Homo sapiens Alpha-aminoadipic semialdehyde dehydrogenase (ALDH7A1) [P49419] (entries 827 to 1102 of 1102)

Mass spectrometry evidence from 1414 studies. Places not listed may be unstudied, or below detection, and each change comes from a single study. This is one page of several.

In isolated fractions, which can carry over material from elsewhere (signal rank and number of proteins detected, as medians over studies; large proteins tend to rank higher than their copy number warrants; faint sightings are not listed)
- primary hepatocytes, culture medium | no. 220 of 870 (1 study)
- spinal cord, insoluble fraction | no. 200 of 690 (1 study)
- HEK293F cells, cytosol | no. 410 of 2900 (1 study)
- pancreatic cancer cell lines, culture medium | no. 410 of 2900 (2 studies, 290 to 530)
- cerebral organoids, extracellular vesicles | no. 270 of 1300 (1 study)
- Expi293F cells, extracellular vesicles | no. 420 of 2900 (1 study)
- Huh7 cells, cytoplasm | no. 600 of 5700 (1 study)
- A549 cells, late endosomes (Homo sapiens with Influenza A virus) | no. 680 of 7200 (1 study)
- engineered vascular tissue, ECM-enriched extract (guanidine) | no. 710 of 7800 (1 study)
- brain, sarkosyl-insoluble fraction | no. 400 of 2500 (1 study)
- MIHA cells, extracellular vesicles | no. 340 of 1800 (1 study)
- MCF7 cells, nucleus | no. 260 of 980 (1 study)
- skin, amyloid fibril extract | no. 360 of 1900 (1 study)
- HEK293 cells, cytosol | no. 490 of 3500 (1 study)
- HEK293 cells, exported nanoparticle-condensate complexes | no. 420 of 2500 (1 study)
- fibroblasts, organelles | no. 680 of 6700 (1 study)
- virions (Human betaherpesvirus 5 with Homo sapiens) | no. 450 of 2800 (1 study)
- H522 cells, culture medium | no. 300 of 1300 (1 study)
- fibroblasts, organelles (Homo sapiens with Murine respirovirus) | no. 720 of 6700 (1 study)
- HD-MB03 cells, nucleus | no. 420 of 2200 (1 study)
- middle frontal gyrus, membranes | no. 380 of 1700 (1 study)
- naive pluripotent stem cells, chromatin | no. 700 of 5600 (1 study)
- gastric mucus, mucus | no. 290 of 970 (1 study)
- brain, extracellular matrix | no. 330 of 1200 (1 study)
- MIA PaCa-2 cells, membranes | no. 450 of 2300 (1 study)
- 16HBE14o- cells, microvesicles | no. 580 of 3800 (1 study)
- IMR-90 cells, soluble fraction | no. 800 of 7100 (1 study)
- HEK293 cells, nucleoplasm | no. 590 of 3700 (2 studies, 560 to 610)
- MDA-MB-231 cells, cytosol | no. 640 of 4200 (1 study)
- frontal cortex, sarkosyl-insoluble fraction | no. 460 of 2100 (1 study)
- JEG-3 cells, extracellular vesicles | no. 400 of 1600 (1 study)
- Caco-2 cells, membranes | no. 510 of 2600 (1 study)
- adipocytes, mitochondria | no. 450 of 2000 (1 study)
- HPDE cells, culture medium | no. 460 of 2000 (1 study)
- hippocampus, RIPA buffer extract | no. 670 of 4200 (1 study)
- virions (Zaire ebolavirus with Homo sapiens) | no. 600 of 3300 (1 study)
- trophectoderm stem cells, nanovesicles | no. 490 of 2100 (1 study)
- fibroblasts, nucleus | no. 880 of 6600 (1 study)
- kidney tubulointerstitium, extracellular matrix-enriched fraction | no. 430 of 1500 (1 study)
- metastatic melanoma tissue, extracellular vesicles | no. 860 of 6000 (1 study)
- substantia nigra, neuromelanin granules | no. 470 of 1800 (1 study)
- fetal cortex cerebroids, soluble ECM fraction | no. 590 of 2800 (1 study)
- brain microvascular endothelial cells, extracellular vesicles | no. 600 of 2900 (1 study)
- urine, extracellular vesicles | no. 460 of 1700 (1 study)
- HCT116 cells, membranes | no. 550 of 2400 (1 study)
- foreskin fibroblasts, cytoplasm | no. 880 of 5900 (1 study)
- HEK293 cells, culture medium | no. 580 of 2500 (1 study)
- fibroblasts, nucleus (Homo sapiens with Murine respirovirus) | no. 950 of 6600 (1 study)
- cancer-associated fibroblasts, culture medium | no. 750 of 4100 (1 study)
- MDA-MB-231 cells, sheddome supernatant | no. 550 of 2100 (1 study)
- iPSC-derived astrocytes, extracellular vesicles (Homo sapiens with JC polyomavirus) | no. 740 of 3600 (1 study)
- NGP cells, plasma membrane | no. 970 of 5500 (1 study)
- lung cancer cell lines, culture medium | no. 850 of 4100 (1 study)
- neuroblastoma xenograft, plasma membrane | no. 870 of 4300 (1 study)
- iPSC-derived astrocytes, extracellular vesicles | no. 800 of 3600 (1 study)
- HCT116 cells, nucleus | no. 920 of 4700 (1 study)
- colorectal cancer cell lines, culture medium | no. 860 of 4100 (1 study)
- HEK293T cells, extracellular vesicles | no. 900 of 4200 (1 study)
- N/TERT keratinocytes, cell surface | no. 770 of 2800 (1 study)
- bronchial epithelial cells, mucus | no. 910 of 4000 (1 study)
- umbilical vein endothelial cells, mitochondria | no. 780 of 2900 (1 study)
- HAP1 cells, mitochondria | no. 760 of 2700 (1 study)
- iPSC-derived motor neurons, synaptosomes | no. 860 of 3300 (1 study)
- NBL-S cells, plasma membrane | no. 1100 of 4800 (1 study)
- SHEP21N cells, membranes | no. 880 of 3200 (1 study)
- MDA-MB-231 cells, membranes | no. 1100 of 4300 (1 study)
- amniotic fluid, extracellular vesicles | no. 1000 of 4100 (2 studies, 970 to 1100)
- A549 cells, early endosomes (Homo sapiens with Influenza A virus) | no. 1400 of 7400 (1 study)
- NCCIT cells, membranes | no. 960 of 3400 (1 study)
- 16HBE14o- cells, microvesicles (Homo sapiens with Mycobacteroides abscessus) | no. 1100 of 4500 (1 study)
- brain white matter, myelin | no. 1200 of 4600 (1 study)
- vascular smooth muscle cells, extracellular vesicles | no. 1200 of 3900 (1 study)
- IMR-5 cells, plasma membrane | no. 1300 of 4500 (1 study)
- LS1034 cells, culture medium | no. 1400 of 5700 (1 study)
- HEK293T cells, microsomes | no. 1800 of 6400 (1 study)

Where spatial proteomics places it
- mitochondrion | Flp-In 293 cells, MRC-5 cells, fibroblasts, HFFF2 cells, U2OS cells, liver, HEK293 cells, SGBS adipocytes, iNeurons, A549 cells

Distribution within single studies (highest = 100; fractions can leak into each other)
- bone cancer cell lines 100, soft tissue cancer cell lines 98, autonomic ganglia cancer cell lines 91, biliary tract cancer cell lines 85, down to haematopoietic and lymphoid cancer cell lines 11
- ABC-1 cells 100, RERF-LC-KJ cells 10
- HCC1569 cells 100, HCC1187 cells 99, HCC1937 cells 87, HCC1954 cells 69, down to MCF7 cells 53
- HCC38 cells 100, T47D cells 89, MDA-MB-157 cells 77, CAL-51 cells 70, down to BT-20 cells 26
- HCC2157 cells 100, MDA-MB-453 cells 92, HCC1937 cells 66, MDA-MB-231 cells 55, down to SUM185PE cells 50
- hepatocytes 100, Kupffer cells 6, hepatic stellate cells 5, liver sinusoidal endothelial cells 3
- induced pluripotent stem cells 100, RKO cells 43, HT-29 cells 27
- HCC1937 cells 100, T47D cells 96, MDA-MB-415 cells 60, MCF7 cells 36, down to BT-20 cells 9
- ME-1 cells 100, Kasumi-1 cells 69, SET-2 cells 11, THP-1 cells 5, down to MM6 cells 1
- SK-MEL-1 cells 100, A375 cells 89, RPMI-7951 cells 89, SH-4 cells 85, down to SK-MEL-3 cells 39
- TMD5 cells 100, COG-LL-394h cells 99, MHH-CALL-3 cells 98, COG-LL-402h cells 95, down to P12-ICHIKAWA cells 10
- TT cells 100, KYSE-270 cells 73, SU.86.86 cells 39
- MIA PaCa-2 cells 100, Hs 766T cells 37, PL45 cells 21, AsPC-1 cells 13
- embryonic stem cells 100, 2102Ep cells 56, foreskin fibroblasts 46
- Caco-2 cells membranes 100, PNT2 cells membranes 15
- HFE cells 100, MKN cells 79, NUGC cells 15
- induced pluripotent stem cells 100, iPSC-derived endothelial cells 84, HUVEC 32
- HepG2 cells 100, SNU-182 cells 98, PLC/PRF/5 cells 75, SNU-387 cells 60, down to PH5CH hepatocytes 33
- NCI-H2030 cells 100, SK-MEL-2 cells 62, A431 cells 52, NCI-H1975 cells 41, down to BLM cells 28
- HPAC cells 100, MIA PaCa-2 cells 99, Panc 10.05 cells 89, AsPC-1 cells 59, down to PANC-1 cells 24
- HepG2 cells 100, A549 cells 66, GAMG cells 61, RKO cells 45, down to Jurkat cells 1
- HepG2 cells 100, SNU-182 cells 98, PLC/PRF/5 cells 75, HuH-1 cells 60, down to PH5CH cells 33
- NCI-H1437 cells culture medium 100, NCI-H1975 cells culture medium 61, NCI-H23 cells culture medium 31
- astrocytes membranes 100, GIN8 cells membranes 81, GIN28 cells membranes 76, GIN31 cells membranes 41
- OVSAHO cells 100, CaOV3 cells 79, SK-OV-3 cells 72, A2780 cells 67, down to ES-2 cells 24
- fractions of neural stem cells: cytosol 100, whole 87, nucleus 22
- MOLM-16 cells 100, NOMO-1 cells 35
- MCF10A cells 100, BT-549 cells 59, MDA-MB-231 cells 34
- fractions of HEK293T cells: whole 100, microsomes 75, REEP5-positive ER membrane vesicles 53
- fractions of HEK293T cells: whole 100, microsomes 55, SEC61b-positive ER membrane vesicles 39
- fractions of MDA-MB-231 cells: motile vesicles 100, blebbisomes 59, small extracellular vesicles 24, large extracellular vesicles 20

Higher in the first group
- 6 Gy irradiation (48 h) vs untreated, in PBRM1 knockout cells [human 1BR3-hTERT immortalized fibroblasts]: 1.4× (n=2)
- 22Rv1 prostate cancer cells vs benign RWPE-1 cells, both in MEM [human 22Rv1 prostate cancer cells vs human RWPE-1 benign prostate epithelial cells]: 2.4× (n=3)
- actinomycin D + nutlin-3a vs untreated [human A549 lung carcinoma cells (lysate)]: 5.2× (n=3)
- EBV infection (4 days) vs uninfected [primary B cells isolated from human peripheral blood and cultured]: 1.4× (n=3)
- EBV infection (7 days) vs uninfected [primary B cells isolated from human peripheral blood and cultured]: 1.9× (n=3)
- EBV infection (14 days) vs uninfected [primary B cells isolated from human peripheral blood and cultured]: 1.8× (n=3)
- EBV infection (28 days) vs uninfected [primary B cells isolated from human peripheral blood and cultured]: 1.9× (n=3)
- c9+FTLD-TDP vs healthy control [brain tissue from human donors]: 1.5× (n=10)
- conversion into adipocyte-like cells vs non-converted fibroblasts [normal human dermal fibroblasts cultured in vitro]: 2.1× (n=6)
- 30 days of differentiation vs undifferentiated stem cells [human neocortex-derived neuroepithelial stem cell cultures]: 2.8× (n=3)
- 60 days of differentiation vs undifferentiated stem cells [human neocortex-derived neuroepithelial stem cell cultures]: 4.2× (n=3)
- 90 days of differentiation vs undifferentiated stem cells [human neocortex-derived neuroepithelial stem cell cultures]: 3.2× (n=3)
- 120 days of differentiation vs undifferentiated stem cells [human neocortex-derived neuroepithelial stem cell cultures]: 4× (n=2)
- rosiglitazone vs solvent control [adipocytes differentiated in culture from stromal vascular fraction cells of human subcutaneous adipose tissue]: 1.6× (n=7)
- embryoid body differentiation vs undifferentiated stem cells [embryoid bodies differentiated from human H9 embryonic stem cells vs human H9 embryonic stem cells]: 1.4× (n=3)
- embryoid body differentiation vs undifferentiated stem cells [embryoid bodies differentiated from human HS980 embryonic stem cells vs human HS980 embryonic stem cells]: 1.5× (n=3)
- STIL vs FOXJ1-negative epithelium [laser-microdissected epithelial cells from human fallopian tube lesions and high-grade serous carcinoma]: 1.6× (n=8)
- p53 signature vs FOXJ1-negative epithelium [laser-microdissected epithelial cells from human fallopian tube lesions and high-grade serous carcinoma]: 1.5× (n=5)
- invasive carcinoma vs FOXJ1-negative epithelium [laser-microdissected epithelial cells from human fallopian tube lesions and high-grade serous carcinoma]: 1.7× (n=6)
- gefitinib-resistant HCC827/GR vs parental HCC827 [human HCC827 lung adenocarcinoma cells]: 1.8× (n=3)
- narciclasine (24 h) vs DMSO [human HMC3 microglial cells]: 1.5× (n=3)
- Torin2 (24 h) vs DMSO [human HMC3 microglial cells]: 1.8× (n=3)
- PSTK knockout vs wild type, both treated with BSO [human HT-1080 cells]: 1.6× (n=5)
- induced hepatocytes vs iPSCs, both control [induced hepatocytes differentiated from human iPSCs in culture vs human induced pluripotent stem cells]: 1.7× (n=5)
- day 2 vs day 0 of neuronal differentiation [H9 human embryonic stem cells differentiating into induced neurons by NGN2 induction]: 1.8× (n=2)
- day 4 vs day 0 of neuronal differentiation [H9 human embryonic stem cells differentiating into induced neurons by NGN2 induction]: 1.7× (n=2)
- day 6 vs day 0 of neuronal differentiation [H9 human embryonic stem cells differentiating into induced neurons by NGN2 induction]: 1.6× (n=2)
- day 8 vs day 0 of neuronal differentiation [H9 human embryonic stem cells differentiating into induced neurons by NGN2 induction]: 1.6× (n=2); this study has 2 more such comparisons
- day 7 of neuronal induction vs undifferentiated iPSCs [human iPSC-derived cells carrying doxycycline-inducible NGN2, cultured feeder-free]: 1.7× (n=3)
- day 14 of neuronal induction vs undifferentiated iPSCs [human iPSC-derived cells carrying doxycycline-inducible NGN2, cultured feeder-free]: 2× (n=3)
- day 60 vs day 5 of maturation, wild type [human iPSC-derived cardiomyocytes]: 1.7× (n=3)
- day 60 vs day 5 of maturation, cTnC D65A mutant [human iPSC-derived cardiomyocytes]: 1.7× (n=3)
- day 17 of differentiation vs day 0 [human induced pluripotent stem cells differentiated into keratinocytes in culture]: 2.1× (n=5)
- day 10 of neuronal differentiation vs undifferentiated iPSCs [human KOLF2.1J iPSCs differentiated into neurons in culture]: 1.6× (n=5)
- day 14 of neuronal differentiation vs undifferentiated iPSCs [human KOLF2.1J iPSCs differentiated into neurons in culture]: 1.7× (n=5)
- day 21 of neuronal differentiation vs undifferentiated iPSCs [human KOLF2.1J iPSCs differentiated into neurons in culture]: 1.6× (n=5)
- imatinib-resistant ImR vs parental K562, both drug-free [human K562 chronic myeloid leukemia cells and their imatinib-resistant derivative ImR]: 2.7× (n=4)
- hepatocellular carcinoma vs intrahepatic cholangiocarcinoma on normal liver [fresh-frozen tumour tissue from patients with liver or bile duct cancers]: 2.6× (n=6)
- day 15 of differentiation vs day 0, wild type [human LUHMES cells differentiated towards neurons in culture]: 2× (n=3)
- M2a (M-CSF, then IL-4 and IL-13) vs M1 (GM-CSF, then LPS and IFN-γ) [primary human monocyte-derived macrophages differentiated in vitro from blood CD14+ monocytes]: quantified only in M2a (n=4)
- M2c (M-CSF, then IL-10) vs M1 (GM-CSF, then LPS and IFN-γ) [primary human monocyte-derived macrophages differentiated in vitro from blood CD14+ monocytes]: quantified only in M2c (n=4)
- ONECUT2 induction with doxycycline vs uninduced [human NCI-H510 small cell lung cancer cells with doxycycline-inducible ONECUT2]: 2.6× (n=4)
- day 21 neural stem cells vs day 0 iPSCs [3D neural stem cell spheroids derived from human SBAD2 iPSCs by neural induction vs human SBAD2 induced pluripotent stem cells]: 1.7× (n=5)
- radioresistant OE33R vs parental radiosensitive OE33P [human OE33 oesophageal adenocarcinoma cells]: 1.6× (n=4)
- RMC-7977 (168 h) vs DMSO [human PANC-1 pancreatic cancer cells]: 1.5× (n=3)
- 500 nM brequinar (7 days) vs DMSO [human PaTu-8902 pancreatic cancer cells]: 1.3× (n=3)
- 5 uM brequinar (7 days) vs DMSO [human PaTu-8902 pancreatic cancer cells]: 1.5× (n=3)
- PC3 prostate cancer cells vs benign RWPE-1 cells, both in MEM [human PC3 prostate cancer cells vs human RWPE-1 benign prostate epithelial cells]: 3.4× (n=3)
- day 8 vs day 0 of neuronal induction, 2D culture [human ReNcell neural stem cells differentiated into neurons]: 2.1× (n=2)
- day 18 vs day 0 of neuronal induction, 2D culture [human ReNcell neural stem cells differentiated into neurons]: 2.2× (n=2)
- day 3 vs day 0 of neuronal induction, 3D culture [human ReNcell neural stem cells differentiated into neurons]: 1.5× (n=2)
- day 8 vs day 0 of neuronal induction, 3D culture [human ReNcell neural stem cells differentiated into neurons]: 2× (n=2)
- day 18 vs day 0 of neuronal induction, 3D culture [human ReNcell neural stem cells differentiated into neurons]: 2× (n=2)
- differentiated vs undifferentiated, wild type [human SH-SY5Y neuroblastoma cells]: 2.1× (n=3)
- psoriatic lesional skin vs healthy skin [skin biopsies of human volunteers and psoriasis patients]: 1.7× (n=5)
- lesional vs normally looking skin of psoriasis patients [skin biopsies of human volunteers and psoriasis patients]: 1.8× (n=5)
- abrocitinib 4 weeks vs before treatment, lesional skin [skin tape strips from adults with moderate-to-severe atopic dermatitis, abrocitinib arm]: 2.5× (n=11)
- synovial sarcoma vs undifferentiated pleomorphic sarcoma [formalin-fixed paraffin-embedded soft tissue sarcoma tumours from patients]: 1.9× (n=8)
- early-onset Alzheimer's disease vs age-matched cognitively unimpaired younger controls [post-mortem middle temporal lobe grey matter from human donors]: 2.1× (n=11)
- late-onset Alzheimer's disease vs age-matched cognitively unimpaired older controls [post-mortem middle temporal lobe grey matter from human donors]: 1.6× (n=31)
- MVA infection (12 h) vs mock-infected (12 h) [PMA-differentiated human THP-1 macrophages]: 1.5× (n=2)
- MVA infection with cytosine arabinoside (12 h) vs mock-infected (12 h) [PMA-differentiated human THP-1 macrophages]: 1.4× (n=2)

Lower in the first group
- dBET6-resistant vs parental [human A1847 ovarian cancer cells]: 3.3× (n=4)
- thalidomide-degrader-resistant vs parental [human A1847 ovarian cancer cells]: 2.7× (n=4)
- term vs second trimester gestation [extracellular vesicles isolated from human amniotic fluid]: 1.7× (n=6)
- Crohn's disease affected area vs control [ascending colon biopsies from pediatric patients]: 1.5× (n=32)
- ulcerative colitis affected area vs control [ascending colon biopsies from pediatric patients]: 1.7× (n=30)
- EBV infection (2 days) vs uninfected [primary B cells isolated from human peripheral blood and cultured]: 1.7× (n=3)
- BT-549 triple-negative breast cancer cells vs non-tumorigenic MCF-10A cells [human BT-549 breast cancer cells vs human MCF-10A breast epithelial cells]: 1.7× (n=9)
- colorectal cancer vs adenoma [colorectal carcinoma tissue vs colorectal adenoma tissue]: 1.7× (n=30)
- L37AY40A mutant anastellin (30 µM, 24 h) vs untreated [conditioned basal media from primary human coronary artery smooth muscle cells]: 3.4× (n=3)
- neoplastic parenchyma vs histologically healthy acinar parenchyma [microdissected parenchymal regions of pancreas from pancreatic ductal adenocarcinoma patients]: 1.7× (n=9)
- NAA30 knockout vs wild type [human HAP1 cells]: quantified only in wild type (n=4)
- BRG1 knockout after 8 months vs early time point [human HCT116 colorectal cancer cells]: 1.3× (n=2)
- 14 days on 3D PDMS scaffolds vs day 0 [CD34-positive hematopoietic stem cells from mobilized peripheral blood of healthy donors, expanded in vitro]: 1.7× (n=4)
- HNF4A DNA-binding domain deletion vs wild type, at day 16 [immature hepatocytes (day 16 of differentiation) derived from human embryonic stem cells]: 1.7× (n=4)
- two weeks vs one week in culture, untreated [3D spheroids of primary human hepatocytes]: 1.5× (n=3)
- aneurysm tissue without thrombus vs control aorta [infrarenal abdominal aorta tissue from human adults]: 2× (n=5)
- passage 0 vs day 17 of differentiation [human induced pluripotent stem cells differentiated into keratinocytes in culture]: 1.5× (n=5)
- day 4 of differentiation vs day 0 iPSCs [human Ff-I01 iPSCs differentiated into hepatocyte-like cells in 2D culture]: 1.6× (n=2)
- day 7 of differentiation vs day 0 iPSCs [human Ff-I01 iPSCs differentiated into hepatocyte-like cells in 2D culture]: 2.1× (n=3)
- day 9 of differentiation vs day 0 iPSCs [human Ff-I01 iPSCs differentiated into hepatocyte-like cells in 2D culture]: 1.8× (n=3)
- day 11 of differentiation vs day 0 iPSCs [human Ff-I01 iPSCs differentiated into hepatocyte-like cells in 2D culture]: 1.7× (n=3); this study has 2 more such comparisons
- erdafitinib-resistant vs parental [human JMSU1 bladder cancer cells]: 3.3× (n=3)
- chromophobe renal cell carcinoma tumour vs adjacent healthy kidney tissue [adjacent non-tumour kidney tissue from patients with chromophobe renal cell carcinoma]: 4.4× (n=10)
- hepatocellular carcinoma tumor vs adjacent non-tumor tissue [liver tissue from patients with hepatocellular carcinoma]: 2.4× (n=124)
- lymphocyte-rich hepatocellular carcinoma vs adjacent normal tissue [formalin-fixed paraffin-embedded liver tissue from patients with hepatocellular carcinoma]: 2.1× (n=13)
- severe alcohol-related hepatitis vs healthy liver [RIPA-soluble protein fraction of human liver tissue]: 4.3× (n=11)
- alcohol-related cirrhosis vs healthy liver [RIPA-soluble protein fraction of human liver tissue]: 2.3× (n=11)
- severe alcohol-related hepatitis vs alcohol-related cirrhosis [RIPA-soluble protein fraction of human liver tissue]: 1.8× (n=12)
- severe alcohol-related hepatitis vs healthy liver [RIPA-insoluble protein fraction of human liver tissue]: 3.2× (n=11)
- CL1-5 cell line vs CL1-0 cell line [membrane proteins from human lung adenocarcinoma cell lines]: 3.6× (n=3)
- squamous cell carcinoma vs adenocarcinoma [early-stage non-small cell lung cancer tumours]: 1.4× (n=32)
- large cell neuroendocrine carcinoma vs adenocarcinoma [early-stage non-small cell lung cancer tumours]: 1.4× (n=10)
- FGF2 (24 h) vs control [human MCF-7 breast cancer cells]: 1.5× (n=3)
- TR-57 (150 nM, 48 h) vs DMSO vehicle [human MDA-MB-231 triple-negative breast cancer cells]: 1.9× (n=11)
- MDA-MB-231 triple-negative breast cancer cells vs non-tumorigenic MCF-10A cells [human MDA-MB-231 breast cancer cells vs human MCF-10A breast epithelial cells]: 2.9× (n=9)
- neural progenitor cells vs pluripotent stem cells [neural progenitor cells differentiated from human induced pluripotent stem cells vs human induced pluripotent stem cells]: 1.6× (n=6)
- pancreatic ductal adenocarcinoma vs normal [formalin-fixed paraffin-embedded pancreas tissue from people]: 2.1× (n=9)
- sotorasib plus JWJ-01-306 vs sotorasib alone (5 days) [human pancreatic ductal adenocarcinoma cells]: 1.7× (n=3)
- long-term zinc treatment vs untreated [human PC-3 prostate cancer cells]: 1.7× (n=3)
- 48 h after enzymatic dissociation vs undissociated monolayer [human induced pluripotent stem cell-derived retinal pigment epithelium monolayers]: 1.5× (n=3)
- 2 days after wounding vs 1 day after wounding [full-thickness skin biopsies from leg wounds of healthy older adults]: 1.4× (n=14)
- 7 days after wounding vs 1 day after wounding [full-thickness skin biopsies from leg wounds of healthy older adults]: 1.5× (n=14)
- periprosthetic joint infection vs non-infectious arthroplasty failure [sonicate fluid from arthroplasty components removed at revision surgery from people]: 3.5× (n=24)
- squamous cell carcinoma vs basal cell carcinoma [tumour interstitial fluid from human skin tumour biopsies]: 5.4× (n=7)
- reconditioning with whole blood vs decellularized [tissue-engineered human veins]: 1.5× (n=15)

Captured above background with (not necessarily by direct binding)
- HA-SARS-CoV-2 NSP6 pull-down vs control pull-down [anti-HA pull-downs from human A549 cells expressing HA-tagged viral proteins]: quantified only in SARS2 NSP6 (n=4)
- TOM20-miniTurbo BioID vs CPT1A-miniTurbo BioID control [streptavidin pull-downs of biotinylated proteins from human HCT116 cells expressing endogenous miniTurbo fusions]: 3.3× (n=2)
- PP1alpha pull-down vs GFP alone [Strep-Tactin pull-downs from human HEK293 Flp-In T-REx cells stably expressing Strep-HA tagged bait proteins]: 3× (n=3)
- ATP5MG-tFT pull-down vs ILE-Deg-tFT pull-down [GFP-Trap pull-downs from human HEK293 Flp-In T-REx cells]: 3.1× (n=4)
- ATP5MG-tFT pull-down vs pull-down from cells without fusion protein [GFP-Trap pull-downs from human HEK293 Flp-In T-REx cells]: 3.1× (n=4)
- MTS-APEX2 labelling pull-down vs negative control [streptavidin pull-downs of biotin-labelled proteins from human HEK293 cells expressing mitochondrial matrix-targeted APEX2]: 10× (n=3)
- HA-CCDC127 pull-down vs mock, both in FAM136A knockout cells [anti-HA immunoprecipitates from human HEK293 Flp-In T-REx FAM136A knockout cells grown on glucose]: quantified only in HA-CCDC127 (n=4)
- CPOX-HA pull-down vs mock [anti-HA pull-downs from human HEK293 cells]: 3.6× (n=4)
- with hydroxylamine vs without hydroxylamine [acyl-biotin exchange pull-downs from human HEK293T cells]: 4.8× (n=2)
- wild-type ZFP36L1-APEX2 pull-down vs GFP-APEX2 control [streptavidin pull-downs of APEX2-labelled proteins from human HEK293T cells expressing APEX2 fusion constructs]: 2.4× (n=3)
- AIFM1-HA pull-down vs mock [anti-HA pull-downs from human HEK293T AIFM1 knockout cells]: quantified only in AIFM1-HA (n=4)
- MCP-HSF1-VIRF2 pull-down vs unfused MCP pull-down [anti-FLAG pull-downs from human HEK293T cells expressing dCas9 and a CXCR4-targeting gRNA]: 2.1× (n=4)
- ATG7(2) pull-down vs empty vector pull-down [anti-FLAG pull-downs from human Huh7 cells]: quantified only in ATG7(2) bait (n=3)
- 3D spheroids (tumor-initiating cell enriched) vs 2D culture [human L3.6pl pancreatic cancer cells]: 1.5× (n=2)
- GFP-ZNF384 pull-down vs GFP-NLS alone [anti-GFP pull-downs from human U2OS Flp-In/T-Rex cells expressing GFP-tagged proteins]: 2× (n=3)
- GFP-VPS4a pull-down vs GFP control pull-down [anti-GFP pull-downs from human U2OS cells]: quantified only in VPS4a bait (n=3)
- FRS2-APEX2 pull-down vs FRS2-mNeonGreen no-APEX control, in serum-free medium [streptavidin pull-downs of biotin-phenol-labeled proteins from human UW228 medulloblastoma cells expressing FRS2 fusions]: quantified only in APEX2 serum-free (n=3)

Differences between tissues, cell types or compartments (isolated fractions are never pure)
- late vs early endosomes, infected without amphotericin B [Homo sapiens A549 cells]: 2.7× higher (n=3)
- primary adipocytes vs stromal vascular fraction [Homo sapiens]: 1.7× higher (n=7)
- density fraction 4 (endo-lysosomal-enriched EVs) vs fraction 1 (plasma membrane-enriched EVs) [extracellular vesicles isolated by density gradient from postmortem brain tissue of individuals with Alzheimer's disease]: 2.2× lower (n=8)
- isolated cerebral vessels vs bulk cortical tissue [cortical brain tissue of healthy adult humans]: 5× lower (n=4)
- cortical plate vs ventricular zone [microdissected layers of human developing neocortex]: 2.2× lower (n=4, technical repeats)
- nucleus vs cytoplasm in mock-infected cells [Homo sapiens cultured cells]: 10× lower (n=4)
- cultured fibroblasts vs cultured keratinocytes [Homo sapiens]: 1.6× lower (n=5)
- embryonic stem cells vs foreskin fibroblasts [Homo sapiens]: 2× higher (n=3)
- FOXJ1-positive vs FOXJ1-negative epithelium [laser-microdissected epithelial cells from human fallopian tube lesions and high-grade serous carcinoma]: 1.5× lower (n=25)
- fibroblasts vs embryonic stem cells [Homo sapiens]: 2× lower (n=3)
- fibroblastic foci vs IPF alveoli [laser-capture microdissected formalin-fixed lung tissue from humans]: 1.6× higher (n=12)
- nuclear vs cytoplasmic fraction, mock-infected [Homo sapiens foreskin fibroblasts]: 5.6× lower (n=3)
- nuclear fraction vs cytoplasmic fraction [Homo sapiens HEK293F cells]: 8.6× lower (n=4)
- microsomes vs cell lysate [human HEK293T cells expressing cleavable epitope-tagged REEP5]: 1.4× lower (n=3)
- microsomes vs cell lysate [human HEK293T cells expressing cleavable epitope-tagged SEC61b]: 1.9× lower (n=3)
- hepatic stellate cells vs hepatocytes [Homo sapiens]: 15× lower (n=3)
- HepG2 cells vs PH5CH hepatocytes [Homo sapiens]: 3× higher (n=3)
- HT-29 cells vs iPSCs [Homo sapiens]: 3.6× lower (n=3)
- Huh-7 Lunet hepatoma cells vs HEK293 cells [Homo sapiens]: 1.6× higher (n=4)
- HUVECs vs iPSCs [Homo sapiens]: 2.8× lower (n=3)
- hiPS cells vs HEK293 cells, both carrying inducible KRAB-dCas9 [Homo sapiens]: 2.2× higher (n=3)
- KURAMOCHI vs OVSAHO cells [Homo sapiens]: 3.4× lower (n=6)
- KURAMOCHI vs NIHOVCAR3 cells [Homo sapiens]: 1.9× lower (n=6)
- KURAMOCHI vs CAOV3 cells [Homo sapiens]: 2.7× lower (n=6)
- CD44-negative GLAST-negative oligodendrocyte-like cells vs CD44-positive GLAST-positive astrocyte-like cells [sorted cells of the IDH1-mutant astrocytoma-derived line LGG275 after growth factor withdrawal]: 1.6× lower (n=3)
- liver sinusoidal endothelial cells vs hepatocytes [Homo sapiens]: 28× lower (n=3)
- MoVes vs small EVs [extracellular vesicles from human MDA-MB-231 breast cancer cells]: 4.4× higher (n=3)
- nucleus vs whole cell input [human neural stem cells]: 3.8× lower (n=4)
- nucleus vs cytosol [human neural stem cells]: 4.5× lower (n=4)
- hSYN1::dTomato+ neurons vs SOX2::EGFP+ progenitors at day 40 [Homo sapiens]: 1.4× lower (n=3)
- hSYN1::dTomato+ neurons vs SOX2::EGFP+ progenitors at day 60 [Homo sapiens]: 1.7× lower (n=3)
- hSYN1::dTomato+ neurons vs SOX2::EGFP+ progenitors at day 90 [Homo sapiens]: 1.6× lower (n=3)
- hSYN1::dTomato+ neurons vs SOX2::EGFP+ progenitors at day 120 [Homo sapiens]: 1.4× lower (n=3)
- islets vs exocrine tissue, non-pregnant [Homo sapiens]: 1.6× lower (n=6)
- PC3 vs 22RV1 cells, both vehicle controls in full medium [Homo sapiens]: 3.8× higher (n=2)
- large EVs vs small EVs, both from non-demented controls [Homo sapiens prefrontal cortex]: 3.7× higher (n=3, technical repeats)
- RKO cells vs iPSCs [Homo sapiens]: 2.3× lower (n=3)
- type II vs type I fibers, before training [Homo sapiens skeletal muscle]: 1.6× lower (n=12)
- fast-twitch vs slow-twitch fibers, before training [Homo sapiens skeletal muscle fibers]: 2× lower (n=5)
- small extracellular vesicles vs cell lysate [human SW480 colorectal cancer cells]: 2× lower (n=3)
- small extracellular vesicles vs cell lysate [human SW620 colorectal cancer cells]: 1.6× lower (n=3)
- fibroblast-like synoviocytes vs mesenchymal stromal cells [Homo sapiens]: 1.6× higher (n=5)
- extracellular vesicles vs whole cell lysate [Homo sapiens trophectoderm stem cells]: 1.6× lower (n=6)
- white matter vs cortex in control brain [laser-microdissected formalin-fixed post-mortem human brain tissue]: 3.1× higher (n=3)

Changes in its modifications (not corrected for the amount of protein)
- S379 phosphorylation (P49419): copanlisib plus subasumstat (24 h) vs vehicle control (24 h) [human pancreatic ductal adenocarcinoma cells]: 2× higher (n=3)